A8K2X4 (cDNA FLJ75401, highly similar to Homo sapiens endoglin (Osler-Rendu-Weber syndrome 1), mRNA) in Homo sapiens

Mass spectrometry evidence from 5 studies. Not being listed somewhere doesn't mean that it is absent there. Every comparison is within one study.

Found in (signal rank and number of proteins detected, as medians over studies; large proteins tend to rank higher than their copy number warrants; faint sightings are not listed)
- coronary artery smooth muscle cells; no. 660 of 3600 (2 studies, 590 to 720)
- craniopharyngioma; no. 1200 of 5300 (1 study)
- hTERT-BJ-5ta fibroblasts; no. 990 of 2300 (1 study)

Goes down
- interferon gamma (M1 polarisation) vs M-CSF-only control [surface proteins of human monocyte-derived macrophages differentiated in culture from CD14+ blood monocytes]: 1.6× (n=2)